P50448 (Factor XIIa inhibitor) in Bos taurus

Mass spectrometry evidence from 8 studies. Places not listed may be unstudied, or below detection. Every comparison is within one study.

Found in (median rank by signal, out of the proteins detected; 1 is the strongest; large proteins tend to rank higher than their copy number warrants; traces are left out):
- blood serum	#32 of 400 (1 study)
- vitreous humor	#97 of 1200 (1 study)
- milk	#76 of 160 (1 study)
- myoblasts	#2300 of 4800 (1 study)
- arcuate nucleus	#3000 of 4300 (1 study)

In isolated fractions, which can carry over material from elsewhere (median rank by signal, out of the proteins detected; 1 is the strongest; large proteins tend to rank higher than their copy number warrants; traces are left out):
- milk, extracellular vesicles	#83 of 490 (1 study)
- vitreous humor, extracellular vesicles	#120 of 970 (1 study)
- fetal bovine serum, small extracellular vesicles	#140 of 800 (1 study)
- BL20 cells, extracellular vesicles (Bos taurus with Theileria annulata)	#240 of 810 (1 study)

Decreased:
- small extracellular vesicles isolated by ultracentrifugation from foetal bovine serum; heat inactivation after EV depletion vs heat inactivation before EV depletion: 3× (n=3)